**Tekt1 – Tektin-1, Rattus norvegicus [Q99JD2]**

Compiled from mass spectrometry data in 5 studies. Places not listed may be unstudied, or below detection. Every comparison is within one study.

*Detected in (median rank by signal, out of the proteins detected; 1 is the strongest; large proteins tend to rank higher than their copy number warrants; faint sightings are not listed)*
* spermatocytes — rank 1400 of 4300 (1 study)
* spermatids — rank 1400 of 4200 (1 study)
* testis — rank 1500 of 2900 (3 studies)
* Sertoli cells — rank 2400 of 4400 (1 study)

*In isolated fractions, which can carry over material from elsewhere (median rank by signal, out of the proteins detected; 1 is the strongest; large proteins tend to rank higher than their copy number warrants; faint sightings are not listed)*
* spermatids, manchette — rank 310 of 1700 (1 study)

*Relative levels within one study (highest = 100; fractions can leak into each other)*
* testis 100, lung 20

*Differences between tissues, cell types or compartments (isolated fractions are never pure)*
* testis vs liver, both fresh frozen [Rattus norvegicus]: quantified only in testis frozen (n=4)
* testis vs kidney [Rattus norvegicus]: quantified only in testis (n=4)